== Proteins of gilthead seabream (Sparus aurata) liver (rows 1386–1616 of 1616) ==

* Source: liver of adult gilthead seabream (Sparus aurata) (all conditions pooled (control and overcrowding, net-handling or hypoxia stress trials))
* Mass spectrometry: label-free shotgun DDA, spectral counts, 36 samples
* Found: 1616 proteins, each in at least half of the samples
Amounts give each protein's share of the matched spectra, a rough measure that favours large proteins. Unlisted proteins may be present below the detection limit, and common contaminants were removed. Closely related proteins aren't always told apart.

gene	protein id	name	amount (ppm)	found in
USP10	A0A671XR58	Ubiquitin carboxyl-terminal hydrolase	100	25/36
lrrc59	A0A671X8Q0	Leucine-rich repeat-containing protein 59	100	24/36
HSPB1	A0A671TS34	Heat shock protein beta-1	100	28/36
rab41	A0A671UP61	RAB41, member RAS oncogene family	99	28/36
PRKAR1A	A0A671TZ19	cAMP-dependent protein kinase type I-alpha regulatory subunit	99	27/36
SCRN3	A0A671YHA2	Secernin 3	99	28/36
slc22a18	A0A671VMA1	Organic cation transporter-like protein 2	98	28/36
ABCF3	A0A671TF75	ATP-binding cassette sub-family F member 3	98	28/36
PPIL1	A0A671XT14	Peptidyl-prolyl cis-trans isomerase	98	27/36
ALYREF	A0A671YM08	Aly/REF export factor	97	27/36
LOC115571884	A0A671UQD9	Alpha-2-HS-glycoprotein 2	97	23/36
OGFOD3	A0A671XFG4	2-oxoglutarate and iron dependent oxygenase domain containing 3	96	27/36
ABCB4	A0A671WT13	ATP-binding cassette, sub-family B (MDR/TAP), member 4	96	27/36
CHCHD2	A0A671WUP4	Coiled-coil-helix-coiled-coil-helix domain containing 2	95	25/36
MMS19	A0A671TTN8	MMS19 nucleotide excision repair protein	95	26/36
MAN1C1	A0A671WNB0	alpha-1,2-Mannosidase	95	25/36
ly97.3	A0A671XKD6	CD59 glycoprotein-like	95	28/36
PRPF19	A0A671WYI7	Pre-mRNA-processing factor 19	95	25/36
NSF	A0A671WQG4	Vesicle-fusing ATPase	94	27/36
ADK	A0A671YSK4	Adenosine kinase	94	27/36
COPE	A0A671YVX1	Coatomer subunit epsilon	94	25/36
LANCL2	A0A671X369	LanC-like protein 2	94	25/36
ABHD10	A0A671TV69	Palmitoyl-protein thioesterase ABHD10, mitochondrial	94	25/36
GGH	A0A671XSR7	folate gamma-glutamyl hydrolase	94	26/36
PITRM1	A0A671YWV9	Presequence protease, mitochondrial	94	24/36
SCRN2	A0A671TMF3	Secernin-2	93	27/36
srsf1b	A0A671WPJ1	Splicing factor, arginine/serine-rich 1	93	24/36
arf2b	A0A671Y375	ADP-ribosylation factor	93	27/36
ATP5J	A0A2D1CM77	ATP synthase-coupling factor 6, mitochondrial	93	27/36
ptgfrnb	A0A671UZZ7	Ig-like domain-containing protein	93	25/36
SIAE	A0A671VDY6	Sialic acid acetylesterase	93	27/36
ddt	A0A671V1Z6	D-dopachrome decarboxylase	93	24/36
ARHGAP1	A0A671YF48	Rho GTPase activating protein 1	92	27/36
MCCC2	A0A671XJV2	Methylcrotonoyl-CoA carboxylase beta chain, mitochondrial	92	26/36
STXBP3	A0A671TQL4	Syntaxin binding protein 3	91	23/36
camk2g	A0A671WWU9	calcium/calmodulin-dependent protein kinase	91	26/36
LOC115578042	A0A671XCR9	Kynureninase	91	25/36
BZW1	A0A671YUH8	Basic leucine zipper and W2 domains 1a	91	23/36
ARPC3	A0A671XAU3	Actin-related protein 2/3 complex subunit 3	90	25/36
PAPSS2	A0A671WQR6	3'-phosphoadenosine 5'-phosphosulfate synthase 2a	90	25/36
CEL	A0A671TMY6	Carboxylic ester hydrolase	90	24/36
SEC23IP	A0A671XRP5	SEC23 interacting protein	89	26/36
TBL2	A0A671YB65	Transducin beta like 2	89	22/36
LOC115579804	A0A671U8A4	Small ribosomal subunit protein eS17	89	24/36
CGNL1	A0A671YK15	Cingulin like 1	89	26/36
NDUFA4	A0A0F6MWY3	Cytochrome c oxidase subunit NDUFA4	89	24/36
NAA10	A0A671XQ41	N-terminal amino-acid N(alpha)-acetyltransferase NatA	89	25/36
VPS29	A0A671WH90	Vacuolar protein sorting-associated protein 29	88	26/36
NCCRP-1	Q6DQ48	Nonspecific cytotoxic cell receptor protein-1	88	25/36
setd2	A0A671WTW3	[histone H3]-lysine(36) N-trimethyltransferase	88	26/36
FLAD1	A0A671W929	FAD synthase	87	24/36
PGLYRP2	A0A671Y513	Peptidoglycan recognition protein 6	87	24/36
hdac10	A0A671YS73	Histone deacetylase 10	87	25/36
si:dkey-51e6.1	A0A671VGF9	14 kDa phosphohistidine phosphatase	87	23/36
GUSB	A0A671TNR7	Beta-glucuronidase	87	25/36
EXOC1	A0A671TT04	Exocyst complex component 1	86	25/36
GLB1L	A0A671Z1S9	Galactosidase, beta 1-like	86	26/36
ARMT1	A0A671VN35	Sugar phosphate phosphatase	86	23/36
SERPIND1	A0A671Y9G7	Serpin peptidase inhibitor, clade D (heparin cofactor), member 1	86	26/36
SF3B3	A0A671VBP0	Splicing factor 3B subunit 3	86	22/36
MTX2	A0A671U6C0	Metaxin-2	86	25/36
NAPA	A0A671XTK1	N-ethylmaleimide-sensitive factor attachment protein, alpha b	84	22/36
RAD23A	A0A671XQR5	UV excision repair protein RAD23	84	25/36
ppp4r1l	A0A671U3J2	Uncharacterized protein	84	25/36
LOC115584729	A0A671WDK8	Poly(rC) binding protein 2	84	25/36
A0A671XV86	A0A671XV86	Serine/threonine-protein phosphatase 2A 55 kDa regulatory subunit B	84	24/36
CLDN2	A0A671V8L7	Claudin 2	84	25/36
slc22a16	A0A671X3F6	Solute carrier family 22 member 16	83	24/36
GLRX3	A0A671W679	Glutaredoxin 3	83	22/36
TECR	A0A671X8K9	Very-long-chain enoyl-CoA reductase	83	25/36
CDV3	A0A671XH40	Carnitine deficiency-associated gene expressed in ventricle 3	83	22/36
TOLLIP	A0A671UBH9	Toll interacting protein	82	25/36
si:ch211-255i20.3	A0A671Y344	Si:ch211-255i20.3	82	24/36
znf576.2	A0A671XIS4	Putative zinc finger protein 66	81	23/36
A0A671Z2J6	A0A671Z2J6	Apolipoprotein Ea	81	18/36
adssl	A0A671TPA6	Adenylosuccinate synthetase	81	24/36
SCLY	A0A671W1B2	Selenocysteine lyase	81	23/36
SNX2	A0A671UT52	Sorting nexin-2	80	24/36
HNRNPR	A0A671XCS9	Heterogeneous nuclear ribonucleoprotein R	80	24/36
NDUFA9	A0A0F6MWZ2	NADH dehydrogenase [ubiquinone] 1 alpha subcomplex subunit 9, mitochondrial	80	23/36
PIN4	A0A671Z3D5	Peptidyl-prolyl cis-trans isomerase	80	24/36
VPS4B	A0A671YY05	vesicle-fusing ATPase	79	23/36
apeh	A0A671UZN5	Acylamino-acid-releasing enzyme	79	23/36
CAPG	A0A671VU84	Macrophage-capping protein	79	23/36
LOC115574610	A0A671Y2P5	5'-nucleotidase, cytosolic IB b	79	24/36
XRN1	A0A671WJG2	5'-3' exoribonuclease 1	79	24/36
sfpq	A0A671YVS8	Splicing factor proline/glutamine-rich	79	24/36
LOC115596305	A0A671YNK0	Glycine N-acyltransferase-like protein	79	24/36
SLC25A12	A0A671Z375	Solute carrier family 25 member 12	79	19/36
PSMD7	A0A671Y590	26S proteasome non-ATPase regulatory subunit 7	78	21/36
CWF19L1	A0A671YAG3	CWF19-like protein 1	78	24/36
RPF2	A0A671U0M9	Ribosome production factor 2 homolog	78	23/36
SLC16A10	A0A671U0U4	Monocarboxylate transporter 10	77	22/36
RPL36AL	A0A671X614	60S ribosomal protein L36a	77	23/36
si:ch211-198n5.11	A0A671VVN2	methylcrotonoyl-CoA carboxylase	77	24/36
GIPC2	A0A671VAG8	GIPC PDZ domain containing family, member 2	77	24/36
ftr82	A0A671UBP6	FinTRIM family, member 82	77	21/36
AP1M2	A0A671YQC3	AP-1 complex subunit mu-2	77	23/36
DRG1	A0A671YBN4	Developmentally-regulated GTP-binding protein 1	76	24/36
A0A671XAA4	A0A671XAA4	Uncharacterized protein	76	24/36
SEL1L	A0A671YDA7	Protein sel-1 homolog 1	76	22/36
LOC115591872	A0A671V1J9	Interferon-induced protein with tetratricopeptide repeats 1-like	76	23/36
CLIC1	A0A671WYM6	Chloride intracellular channel protein	76	23/36
TMCO1	A0A671UXZ5	Calcium load-activated calcium channel	76	23/36
hcfc1a	A0A671W569	Host cell factor 1	76	21/36
faah2b	A0A671UG04	Fatty acid amide hydrolase 2b	75	23/36
THOP1	A0A671VJU2	Thimet oligopeptidase	75	20/36
LOC115574323	A0A671YNX0	E3 ubiquitin-protein ligase pellino homolog 2-like	75	23/36
CLPX	A0A671V6I4	ATP-dependent clpX-like chaperone, mitochondrial	75	23/36
LOC115588165	A0A671TF13	Tripartite motif containing 25	74	23/36
pargl	A0A671YJW5	poly(ADP-ribose) glycohydrolase	74	23/36
NDUFA13	A0A0F6MWZ1	NADH dehydrogenase [ubiquinone] 1 alpha subcomplex subunit 13	74	23/36
serbp1b	A0A671UR89	SERPINE1 mRNA binding protein 1b	74	20/36
PEPD	A0A671XC45	Xaa-Pro dipeptidase	74	21/36
STRN3	A0A671UCZ8	Striatin-3	73	22/36
HYAL1	A0A671WAY3	Hyaluronidase	73	23/36
rtn3	A0A671VWP3	Reticulon	72	22/36
MINPP1	A0A671XJ46	Multiple inositol polyphosphate phosphatase 1	72	22/36
FXN	A0A671VJA1	Frataxin, mitochondrial	72	22/36
YKT6	A0A671Y4I5	YKT6 v-SNARE homolog (S. cerevisiae)	72	22/36
NIT1	A0A671VH45	Deaminated glutathione amidase	72	22/36
NAXD	A0A671WA51	ATP-dependent (S)-NAD(P)H-hydrate dehydratase	72	21/36
MOGS	A0A671X0W4	Mannosyl-oligosaccharide glucosidase	72	18/36
PTGR1	A0A671UGX6	Prostaglandin reductase 1	72	22/36
rhogd	A0A671WF54	Rho-related GTP-binding protein RhoG	71	23/36
si:ch211-107o10.3	A0A671WFZ3	Si:ch211-107o10.3	71	22/36
mia2	A0A671XAK7	MIA SH3 domain ER export factor 2	71	23/36
FLII	A0A671WMV3	Protein flightless-1 homolog	70	22/36
LOC115580325	A0A671X3G6	Dynamin-2	70	21/36
COX6B1B	A0A2D1CGZ6	Cytochrome c oxidase subunit 6B1	70	22/36
ERLIN2	A0A671XQF7	ER lipid raft associated 2	70	18/36
LOC115587196	A0A671YWX9	NADP-dependent oxidoreductase domain-containing protein	70	22/36
PREP	A0A671WEK2	Prolyl endopeptidase	70	20/36
SNRPD2	A0A671V2R7	Small nuclear ribonucleoprotein Sm D2	70	22/36
CASP6	A0A671WSW7	Caspase-6	70	22/36
SLC16A2	A0A671WG38	Monocarboxylate transporter 10	69	22/36
Tim16	A0A0B4KJV3	Mitochondrial import inner membrane translocase subunit 16	69	22/36
dnajc3a	A0A671UV41	DnaJ homolog subfamily C member 3	69	21/36
STRAP	A0A671V5K3	Serine-threonine kinase receptor-associated protein	68	21/36
CIAO3	A0A671YFW0	Nuclear prelamin A recognition factor-like protein	68	22/36
TPD52L2	A0A671Z1E7	Tpd52 like 2b	68	22/36
AKR1B1	A0A671YFB2	aldose reductase	68	22/36
fundc1	A0A671TV75	FUN14 domain-containing protein 2	68	22/36
LOC115567109	A0A671XIU5	Ig-like domain-containing protein	68	21/36
NAXE	A0A671Z005	NAD(P)H-hydrate epimerase	67	21/36
IAH1	A0A671YQR7	Isoamyl acetate-hydrolyzing esterase 1 homolog	67	21/36
A0A671TYT4	A0A671TYT4	Protein LYRIC	67	22/36
srr	A0A671YXE8	L-serine deaminase	67	19/36
lsp1a	A0A671U8L8	Non-muscle caldesmon-like	67	18/36
PGRMC2	A0A671XLD8	Progesterone receptor membrane component 2	67	22/36
ociad1	A0A671YHS1	OCIA domain-containing protein 1	66	21/36
PECR	A0A671YLE6	Peroxisomal trans-2-enoyl-CoA reductase	66	21/36
SNX6	A0A671YHQ5	Sorting nexin	66	21/36
SRSF9	A0A671XML5	Serine/arginine-rich splicing factor 9	66	21/36
ITIH3	A0A671VBP1	Inter-alpha-trypsin inhibitor heavy chain H3	65	18/36
GLO1	A0A671YMR3	Lactoylglutathione lyase	65	21/36
cab39l1	A0A671X367	Calcium binding protein 39, like 1	64	21/36
STOML2	A0A671V5B4	Stomatin-like protein 2, mitochondrial	63	20/36
LOC115583920	A0A671XHD7	Keratin, type II cytoskeletal 8-like	63	19/36
prxl2b	A0A671W319	Prostamide/prostaglandin F synthase	63	19/36
STX12	A0A671W866	Syntaxin-12	62	21/36
A0A671UFC2	A0A671UFC2	Si:ch211-103n10.5	62	20/36
SEC31A	A0A671WPR0	Protein transport protein Sec31A	61	20/36
LOC115582435	A0A671UB46	Flavin reductase (NADPH)-like	61	20/36
ALDH18A1	A0A671YE00	Delta-1-pyrroline-5-carboxylate synthase	61	20/36
AK4	A0A671VDT3	GTP:AMP phosphotransferase AK3, mitochondrial	61	20/36
ATP6V0D1	A0A671Y586	V-type proton ATPase subunit	61	20/36
CSAD	A0A671XDK7	Cysteine sulfinic acid decarboxylase	60	19/36
PPP1R21	A0A671YQL8	Protein phosphatase 1 regulatory subunit 21	60	20/36
DDX27	A0A671UFR1	RNA helicase	60	20/36
CPT1A	A0A671XSC0	carnitine O-palmitoyltransferase	60	18/36
rps27.2	A0A671WDT8	40S ribosomal protein S27	60	20/36
PREB	A0A671TTE9	Prolactin regulatory element binding	59	20/36
TBCB	A0A671VWR8	Tubulin folding cofactor B	59	20/36
ACAT1	A0A671W9A2	acetyl-CoA C-acetyltransferase	59	19/36
zgc:194242	A0A671U2V1	Zgc:194242	59	18/36
A0A671VXW4	A0A671VXW4	Cystatin LXN-type domain-containing protein	59	20/36
si:dkey-185m8.2	A0A671W6A9	Si:dkey-185m8.2	59	20/36
acss2l	A0A671VUH3	Acetyl-coenzyme A synthetase	59	19/36
srsf4	A0A671Z301	RRM domain-containing protein	59	20/36
LOC115596228	A0A671WKU0	Cytochrome P450, family 3, subfamily c, polypeptide 3	59	20/36
LOC115597072	A0A671TSQ5	Regulator of microtubule dynamics protein 2	59	20/36
EBP	A0A671W8V4	EBP cholestenol delta-isomerase	58	20/36
CLYBL	A0A671U6K9	Citramalyl-CoA lyase, mitochondrial	58	20/36
si:ch73-234b20.5	A0A671WKH8	Si:ch73-234b20.5	58	20/36
EPCAM	A0A671V6T6	Epithelial cell adhesion molecule	58	20/36
CBX3	A0A671Y598	Chromobox homolog 3a (HP1 gamma homolog, Drosophila)	57	20/36
DYSF	A0A671V9F6	Dysferlin, limb girdle muscular dystrophy 2B (autosomal recessive)	57	19/36
ENOPH1	A0A671WKJ3	Enolase-phosphatase E1	57	18/36
Tim13	A0A0B4KJH9	Mitochondrial import inner membrane translocase subunit	57	20/36
FRMD1	A0A671X5V0	FERM domain containing 1	56	19/36
zgc:136858	A0A671VCB2	Zgc:136858	56	19/36
PDPK1	A0A671WI52	3-phosphoinositide-dependent protein kinase 1	56	19/36
LOC115567390	A0A671WSJ2	Plectin b	56	19/36
si:dkey-91i10.3	A0A671XTZ6	Cytochrome P450 family 27 subfamily A member 3	55	18/36
DIABLO	A0A671YMC4	Direct IAP-binding protein with low pI	55	19/36
ubxn4	A0A671VIU3	UBX domain-containing protein 4	55	18/36
COTL1	A0A671UQZ4	Coactosin-like protein	55	19/36
LOC115570104	A0A671WCN9	Cystatin-B	55	19/36
TPM1	A0A671XV65	Tropomyosin 1	55	18/36
KHDRBS1	A0A671XDZ3	KH domain-containing, RNA-binding, signal transduction-associated protein 1	55	19/36
SELENOF	A0A671XRI9	Selenoprotein F	54	19/36
SNW1	A0A671VJZ4	SNW domain-containing protein 1	54	19/36
LOC115579003	A0A671XE69	Major histocompatibility complex class I-related gene protein-like	54	19/36
A0A671W3Y9	A0A671W3Y9	Plac8 onzin related protein 1	53	19/36
man2c1	A0A671UPM0	Alpha-mannosidase 2C1	53	19/36
SPART	A0A671VAP1	Spartin	53	18/36
SCFD1	A0A671V9B9	Sec1 family domain-containing protein 1	53	18/36
NDUFB9	A0A0F6MX47	NADH dehydrogenase [ubiquinone] 1 beta subcomplex subunit 9	53	18/36
map2k2b	A0A671X2R8	Dual specificity mitogen-activated protein kinase kinase 2	53	18/36
VTN	A0A671XL13	Vitronectin a	52	19/36
msrb2	A0A671WAF9	Peptide-methionine (R)-S-oxide reductase	52	18/36
ACSL1	A0A671WB90	Arachidonate--CoA ligase	52	18/36
CNN3	A0A671X878	Calponin	52	18/36
ATL3	A0A671UMT4	Atlastin 3	51	18/36
UBR4	A0A671TLH6	Ubiquitin protein ligase E3 component n-recognin 4	51	18/36
LOC115582400	A0A671VPD6	Lysozyme g	51	18/36
ACSS2	A0A671Z0X7	Propionate--CoA ligase	51	18/36
spats2	A0A671U430	Spermatogenesis-associated serine-rich protein 2-like	51	18/36
MAN2B1	A0A671TUR6	Alpha-mannosidase	51	18/36
TANGO2	A0A671YMG7	Transport and golgi organization 2 homolog (Drosophila)	51	18/36
PFDN2	A0A671VI89	Prefoldin subunit 2	50	18/36
lect2.1	A0A671X1X3	Leukocyte cell derived chemotaxin 2, tandem duplicate 1	50	18/36
gckr	A0A671YWS5	SIS domain-containing protein	50	18/36
UFD1	A0A671TFY7	Ubiquitin recognition factor in ER-associated degradation protein 1	50	18/36
ALPL	A0A671XEZ1	Alkaline phosphatase	50	18/36
ZZEF1	A0A671TZN4	Zinc finger ZZ-type and EF-hand domain containing 1	49	18/36
CUL2	A0A671YU05	Cullin-2	49	18/36
PYCR3	A0A671VRI8	Pyrroline-5-carboxylate reductase	49	18/36
STK3	A0A671TVJ7	Serine/threonine-protein kinase 3	48	18/36
CPVL	A0A671UP64	Probable serine carboxypeptidase CPVL	48	18/36